Proteins in human umbilical cord blood serum (1 to 224 of 449)

Serum was prepared from umbilical cord blood collected at birth from infants in a cohort with genetic susceptibility to type 1 diabetes. Cord blood reflects the fetal circulation at delivery. Much of its IgG comes from the mother, transferred across the placenta.

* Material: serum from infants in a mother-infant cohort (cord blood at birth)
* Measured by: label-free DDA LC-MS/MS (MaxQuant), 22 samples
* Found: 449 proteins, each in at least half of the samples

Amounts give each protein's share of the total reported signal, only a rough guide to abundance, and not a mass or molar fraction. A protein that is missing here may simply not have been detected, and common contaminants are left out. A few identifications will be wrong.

ALB (Albumin): 41%; A2M (Alpha-2-macroglobulin): 8.8%; TF (Serotransferrin): 7.4%; C3 (Complement C3): 5.1%; APOA1 (Apolipoprotein A-I): 4.9%; IGHG3/IGHG4/IGHG1 (Immunoglobulin heavy constant gamma 3): 3%; IGHG1 (Immunoglobulin heavy constant gamma 1): 3%; IGKC (Immunoglobulin kappa constant): 2.5%; SERPINA1 (Alpha-1-antitrypsin): 1.7%; IGHG2 (Immunoglobulin heavy constant gamma 2): 1.4%; GC (Vitamin D-binding protein): 1.1%; HBA1 (Hemoglobin subunit alpha): 1.1%; IGLL5/IGLC1/IGLC7 (Immunoglobulin lambda-like polypeptide 5): 1.1%.
HBG1/HBG2 (Hemoglobin subunit gamma-1): 1%; C4A/C4B (Complement C4-A): 0.98%; APOA2 (Apolipoprotein A-II): 0.91%; AHSG (Alpha-2-HS-glycoprotein): 0.7%; ITIH2 (Inter-alpha-trypsin inhibitor heavy chain H2): 0.65%; CFH (Complement factor H): 0.63%; HPX (Hemopexin): 0.63%; IGHG4 (Immunoglobulin heavy constant gamma 4): 0.6%; CP (Ceruloplasmin): 0.49%; APOH (Beta-2-glycoprotein 1): 0.43%; ORM1 (Alpha-1-acid glycoprotein 1): 0.41%; ITIH1 (Inter-alpha-trypsin inhibitor heavy chain H1): 0.38%; HBD/HBB (Hemoglobin subunit delta): 0.36%.
APOB (Apolipoprotein B-100): 0.34%; FGA (Fibrinogen alpha chain): 0.34%; AFP (Alpha-fetoprotein): 0.34%; PLG (Plasminogen): 0.33%; ITIH4 (Inter-alpha-trypsin inhibitor heavy chain H4): 0.32%; APOA4 (Apolipoprotein A-IV): 0.28%; KNG1 (Kininogen-1): 0.27%; SERPINC1 (Antithrombin-III): 0.27%; SERPINA3 (Alpha-1-antichymotrypsin): 0.26%; A1BG (Alpha-1B-glycoprotein): 0.25%; APOE (Apolipoprotein E): 0.24%; AFM (Afamin): 0.23%; CLU (Clusterin): 0.22%.
F2 (Prothrombin): 0.22%; SERPING1 (Plasma protease C1 inhibitor): 0.21%; GSN (Gelsolin): 0.21%; C5 (Complement C5): 0.21%; CFB (Complement factor B): 0.2%; HBB (Hemoglobin subunit beta): 0.2%; AGT (Angiotensinogen): 0.2%; IGLC7 (Immunoglobulin lambda constant 7): 0.18%; IGKV3D-20 (Immunoglobulin kappa variable 3D-20): 0.16%; IGHM (Immunoglobulin heavy constant mu): 0.16%; AMBP (Protein AMBP): 0.14%; FN1 (Fibronectin): 0.14%; HBG2 (Hemoglobin subunit gamma-2): 0.14%.
VTN (Vitronectin): 0.12%; IGKV2D-28/IGKV2-40/IGKV2D-29/… (Immunoglobulin kappa variable 2D-28): 0.12%; SERPINF2 (Alpha-2-antiplasmin): 0.12%; ORM2 (Alpha-1-acid glycoprotein 2): 0.12%; C7 (Complement component C7): 0.11%; IGHV3-21/IGHV3-43/IGHV3-20 (Immunoglobulin heavy variable 3-21): 0.096%; PPBP (Platelet basic protein): 0.09%; TTR (Transthyretin): 0.08%; RBP4 (Retinol-binding protein 4): 0.078%; FGG (Fibrinogen gamma chain): 0.077%; APOC3 (Apolipoprotein C-III): 0.076%; FGB (Fibrinogen beta chain): 0.076%; AZGP1 (Zinc-alpha-2-glycoprotein): 0.075%.
C1R (Complement C1r subcomponent): 0.071%; APOC1 (Apolipoprotein C-I): 0.066%; IGKV4-1 (Immunoglobulin kappa variable 4-1): 0.066%; ITIH3 (Inter-alpha-trypsin inhibitor heavy chain H3): 0.063%; PGLYRP2 (N-acetylmuramoyl-L-alanine amidase): 0.063%; SERPINA7 (Thyroxine-binding globulin): 0.063%; SERPIND1 (Heparin cofactor 2): 0.059%; APOD (Apolipoprotein D): 0.053%; IGHV4-61/IGHV4-4/IGHV4-31 (Immunoglobulin heavy variable 4-61): 0.05%; C1S (Complement C1s subcomponent): 0.05%; LUM (Lumican): 0.05%; IGKV3D-11 (Immunoglobulin kappa variable 3D-11): 0.049%; APOC2 (Apolipoprotein C-II): 0.047%.
IGKV3D-15 (Immunoglobulin kappa variable 3D-15): 0.046%; SERPINF1 (Pigment epithelium-derived factor): 0.045%; C1QB (Complement C1q subcomponent subunit B): 0.044%; PF4/PF4V1 (Platelet factor 4): 0.044%; IGHV3-23/IGHV3-74/IGHV3-66 (Immunoglobulin heavy variable 3-23): 0.043%; PON1 (Serum paraoxonase/arylesterase 1): 0.043%; C2 (Complement C2): 0.043%; C4BPA (C4b-binding protein alpha chain): 0.042%; F12 (Coagulation factor XII): 0.041%; SERPINA6 (Corticosteroid-binding globulin): 0.037%; THBS1 (Thrombospondin-1): 0.037%; FBLN1 (Fibulin-1): 0.034%; IGKV1-12 (Immunoglobulin kappa variable 1-12): 0.033%.
IGLV3-9 (Immunoglobulin lambda variable 3-9): 0.032%; C1QC (Complement C1q subcomponent subunit C): 0.032%; CFI (Complement factor I): 0.032%; APOM (Apolipoprotein M): 0.028%; IGHV3-15 (Immunoglobulin heavy variable 3-15): 0.028%; SERPINA4 (Kallistatin): 0.028%; IGHV5-51 (Immunoglobulin heavy variable 5-51): 0.027%; C6 (Complement component C6): 0.027%; HRG (Histidine-rich glycoprotein): 0.027%; HBE1/HBG1/HBG2 (Hemoglobin subunit epsilon): 0.027%; IGHV6-1 (Immunoglobulin heavy variable 6-1): 0.026%; LRG1 (Leucine-rich alpha-2-glycoprotein): 0.025%; IGKV3D-7 (Immunoglobulin kappa variable 3D-7): 0.024%.
ACTB/ACTG1 (Actin, cytoplasmic 1): 0.023%; IGHV1-69-2/IGHV1-3 (Immunoglobulin heavy variable 1-69-2): 0.023%; VWF (von Willebrand factor): 0.021%; IGKV1-5 (Immunoglobulin kappa variable 1-5): 0.021%; KLKB1 (Plasma kallikrein): 0.02%; C4B (Complement C4-B): 0.02%; PROS1 (Vitamin K-dependent protein S): 0.019%; CPN2 (Carboxypeptidase N subunit 2): 0.019%; SAA4 (Serum amyloid A-4 protein): 0.018%; IGKV1-27/IGKV1-8/IGKV1-9 (Immunoglobulin kappa variable 1-27): 0.018%; IGHV4-28 (Immunoglobulin heavy variable 4-28): 0.018%; PI16 (Peptidase inhibitor 16): 0.018%; ATRN (Attractin): 0.018%.
CFHR1/CFHR2 (Complement factor H-related protein 1): 0.018%; TGFBI (Transforming growth factor-beta-induced protein ig-h3): 0.017%; LGALS3BP (Galectin-3-binding protein): 0.017%; C8B (Complement component C8 beta chain): 0.016%; IGKV2-24 (Immunoglobulin kappa variable 2-24): 0.016%; HP (Haptoglobin): 0.015%; IGLV3-10 (Immunoglobulin lambda variable 3-10): 0.015%; FCN3 (Ficolin-3): 0.015%; CLEC3B (Tetranectin): 0.015%; IGHV1-18 (Immunoglobulin heavy variable 1-18): 0.014%; C1QA (Complement C1q subcomponent subunit A): 0.014%; B2M (Beta-2-microglobulin): 0.014%; F13B (Coagulation factor XIII B chain): 0.013%.
IGHV3-72 (Immunoglobulin heavy variable 3-72): 0.013%; CPN1 (Carboxypeptidase N catalytic chain): 0.013%; HABP2 (Factor VII-activating protease): 0.012%; IGHV3-49 (Immunoglobulin heavy variable 3-49): 0.011%; C8A (Complement component C8 alpha chain): 0.01%; APOL1 (Apolipoprotein L1): 0.01%; HPR (Haptoglobin-related protein): 0.0097%; C9 (Complement component C9): 0.0094%; ADIPOQ (Adiponectin): 0.0088%; F5 (Coagulation factor V): 0.0087%; C8G (Complement component C8 gamma chain): 0.0085%; PRDX2 (Peroxiredoxin-2): 0.008%; IGHV3-74 (Immunoglobulin heavy variable 3-74): 0.0078%.
CFD (Complement factor D): 0.0077%; IGLV3-12/IGLV3-9 (Immunoglobulin lambda variable 3-12): 0.0076%; IGKV2D-29/IGKV2D-26/IGKV2-24 (Immunoglobulin kappa variable 2D-29): 0.0072%; IGLV7-46 (Immunoglobulin lambda variable 7-46): 0.0072%; GPX3 (Glutathione peroxidase 3): 0.0065%; IGFALS (Insulin-like growth factor-binding protein complex acid labile subunit): 0.0064%; CST3 (Cystatin-C): 0.0063%; IGLV8-61 (Immunoglobulin lambda variable 8-61): 0.006%; IGHA1 (Immunoglobulin heavy constant alpha 1): 0.0057%; CD5L (CD5 antigen-like): 0.0054%; F10 (Coagulation factor X): 0.0053%; IGHV3-64 (Immunoglobulin heavy variable 3-64): 0.0051%; MST1 (Hepatocyte growth factor-like protein): 0.005%.
IGHV2-26 (Immunoglobulin heavy variable 2-26): 0.0048%; CPB2 (Carboxypeptidase B2): 0.0045%; COL1A1 (Collagen alpha-1(I) chain): 0.0045%; IGLV3-16 (Immunoglobulin lambda variable 3-16): 0.0045%; DEFA3 (Neutrophil defensin 3): 0.0043%; CFP (Properdin): 0.0043%; POSTN (Periostin): 0.0042%; C1RL (Complement C1r subcomponent-like protein): 0.0042%; GAPDH (Glyceraldehyde-3-phosphate dehydrogenase): 0.0042%; IGHV1-24 (Immunoglobulin heavy variable 1-24): 0.004%; ECM1 (Extracellular matrix protein 1): 0.0039%; LYZ (Lysozyme C): 0.0038%; LBP (Lipopolysaccharide-binding protein): 0.0037%.
GPLD1 (Phosphatidylinositol-glycan-specific phospholipase D): 0.0036%; IGHV4-4 (Immunoglobulin heavy variable 4-4): 0.0035%; VASN (Vasorin): 0.0035%; THBS4/COMP (Thrombospondin-4): 0.0034%; IGKV1-8/IGKV1-9 (Immunoglobulin kappa variable 1-8): 0.0033%; FCGBP (IgGFc-binding protein): 0.0032%; CDH5 (Cadherin-5): 0.0032%; CFHR2 (Complement factor H-related protein 2): 0.0031%; HGFAC (Hepatocyte growth factor activator serine protease): 0.0031%; APMAP (Adipocyte plasma membrane-associated protein): 0.0031%; SEPP1 (Selenoprotein P): 0.003%; TNXB (Tenascin-X): 0.0029%; PLTP (Phospholipid transfer protein): 0.0029%.
ACTA2/ACTG2/ACTC1/… (Actin, aortic smooth muscle): 0.0028%; IGHV4-31 (Immunoglobulin heavy variable 4-31): 0.0027%; IGLV2-18 (Immunoglobulin lambda variable 2-18): 0.0025%; CETP (Cholesteryl ester transfer protein): 0.0025%; HBZ (Hemoglobin subunit zeta): 0.0025%; HSPG2 (Basement membrane-specific heparan sulfate proteoglycan core protein): 0.0025%; TMSB4X (Thymosin beta-4): 0.0025%; MASP1 (Mannan-binding lectin serine protease 1): 0.0024%; IGJ (Immunoglobulin J chain): 0.0024%; IGHV3-73/IGHV3-49 (Immunoglobulin heavy variable 3-73): 0.0024%; BCHE (Cholinesterase): 0.0023%; TFRC (Transferrin receptor protein 1): 0.0023%; IGKV2-40 (Immunoglobulin kappa variable 2-40): 0.0022%.
SHBG (Sex hormone-binding globulin): 0.0022%; GGH (Gamma-glutamyl hydrolase): 0.0022%; IGKV6-21 (Immunoglobulin kappa variable 6-21): 0.0021%; COL6A3 (Collagen alpha-3(VI) chain): 0.0021%; FCN2 (Ficolin-2): 0.002%; SPARC (SPARC): 0.002%; PFN1 (Profilin-1): 0.0019%; LCAT (Phosphatidylcholine-sterol acyltransferase): 0.0018%; MBL2 (Mannose-binding protein C): 0.0018%; ANPEP (Aminopeptidase N): 0.0018%; PTGDS (Prostaglandin-H2 D-isomerase): 0.0018%; BTD (Biotinidase): 0.0017%; SELL (L-selectin): 0.0017%.
GP1BA (Platelet glycoprotein Ib alpha chain): 0.0016%; FETUB (Fetuin-B): 0.0016%; IGFBP2 (Insulin-like growth factor-binding protein 2): 0.0016%; CD44 (CD44 antigen): 0.0015%; COMP (Cartilage oligomeric matrix protein): 0.0014%; F9 (Coagulation factor IX): 0.0014%; IGLV9-49 (Immunoglobulin lambda variable 9-49): 0.0014%; SPP2 (Secreted phosphoprotein 24): 0.0014%; PRDX5 (Peroxiredoxin-5, mitochondrial): 0.0013%; GP5 (Platelet glycoprotein V): 0.0012%; IGHV3-43 (Immunoglobulin heavy variable 3-43): 0.0012%; TTN (Titin): 0.0012%; CAT (Catalase): 0.0012%.
MMRN1 (Multimerin-1): 0.0012%; ENO1 (Alpha-enolase): 0.0011%; S100A12 (Protein S100-A12): 0.0011%.

Alpha-fetoprotein and fetal hemoglobin gamma chains mark this as fetal blood. IgG is prominent while IgM is low, consistent with placental transfer of maternal IgG. The hemoglobin chains and the residual fibrinogen suggest some hemolysis and incomplete clotting, which is common in cord samples.